## VITISV_043977 – Cytochrome b561 and DOMON domain-containing protein in Vitis vinifera

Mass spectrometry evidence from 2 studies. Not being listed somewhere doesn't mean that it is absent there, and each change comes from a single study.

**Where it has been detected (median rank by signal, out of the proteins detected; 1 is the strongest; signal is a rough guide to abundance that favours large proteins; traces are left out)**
- leaf petiole; rank 610 of 3900 (1 study)
- leaf petiole (Vitis vinifera with Grapevine red blotch virus); rank 670 of 4000 (1 study)
- berry skin (Vitis vinifera with Vitis berlandieri with Vitis riparia); rank 640 of 1000 (1 study)
- leaf (Vitis vinifera with Grapevine red blotch virus); rank 1400 of 3000 (1 study)
- leaf; rank 1800 of 2900 (1 study)